Saccharomyces cerevisiae MRPL11 – Large ribosomal subunit protein uL10m

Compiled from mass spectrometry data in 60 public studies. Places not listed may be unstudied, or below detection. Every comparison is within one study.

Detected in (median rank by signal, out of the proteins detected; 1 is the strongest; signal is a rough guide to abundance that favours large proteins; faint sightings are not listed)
  cultured cells: no. 1700 of 3600 (48 studies, middle half 1400 to 2200)
  colonies: no. 1600 of 2500 (1 study)
  meiotic cells: no. 1700 of 2600 (1 study)

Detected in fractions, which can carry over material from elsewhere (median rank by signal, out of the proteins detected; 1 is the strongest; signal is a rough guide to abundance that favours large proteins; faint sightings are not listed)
  cultured cells, mitochondria: no. 440 of 2600 (5 studies, 220 to 640)
  cultured cells, 3,000 g pellet: no. 600 of 3900 (1 study)
  cultured cells, nucleus: no. 680 of 3300 (1 study)
  cultured cells, chromatin: no. 1100 of 4000 (1 study)
  cultured cells, 1,000 g pellet: no. 1200 of 3900 (1 study)

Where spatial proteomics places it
  mitochondrion: yeast cells

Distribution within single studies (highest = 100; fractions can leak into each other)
  fractions of cultured cells: carbonate-washed membranes 100, crude membranes 80, whole 45, ER membranes, Rtn1 immunoisolation 27
  fractions of cultured cells: 3,000 g pellet 100, 1,000 g pellet 40, 6,000 g pellet 13, 78,000 g pellet 1

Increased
  Saccharomyces cerevisiae cells | ethanol vs glucose as carbon source, wild type | 1.5-fold (n=4)

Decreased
  Saccharomyces cerevisiae chemostat cultures at dilution rate 0.2 per hour | nitrogen limitation (C/N 50) vs carbon limitation | 1.5-fold (n=2)
  haploid Saccharomyces cerevisiae cells grown in SCD medium | prior heat shock vs no heat shock, 1 h glucose starvation | 1.5-fold (n=4)

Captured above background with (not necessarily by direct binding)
  GFP-Trap pull-downs from baker's yeast cells | Pwp2-GFP pull-down vs GFP alone, both with empty vector | 2-fold (n=4)
  anti-FLAG pull-downs from Saccharomyces cerevisiae cells | FLAG-tagged Jlp2 pull-down vs HA-tagged Jlp2 control | 9.9-fold (n=4)
  streptavidin pull-downs of desthiobiotin-labeled proteins from Saccharomyces cerevisiae cells | DestniID-Odc1 proximity labeling vs empty-vector control | 2-fold (n=3)
  streptavidin pull-downs of biotinylated proteins from isolated mitochondria of Saccharomyces cerevisiae | intermembrane space APEX vs no APEX, wild type | quantified only in WT IMS-APEX (n=4)